## Arabidopsis thaliana At5g42470 (BRISC and BRCA1-A complex member 2)

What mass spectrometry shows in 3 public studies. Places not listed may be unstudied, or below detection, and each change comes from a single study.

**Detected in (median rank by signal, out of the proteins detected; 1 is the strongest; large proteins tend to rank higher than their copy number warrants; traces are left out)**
  seedling  no. 3700 of 6200 (2 studies, 3200 to 4300)

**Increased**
  Arabidopsis thaliana Col-0 plants | carbon starvation vs control with carbon | 7.8-fold (n=4)
  Arabidopsis thaliana plants | carbon starvation vs control with carbon, in atg5 knockout | 1.9-fold (n=4)
  Arabidopsis thaliana plants | carbon starvation vs control with carbon, in atg7 knockout | 1.8-fold (n=4)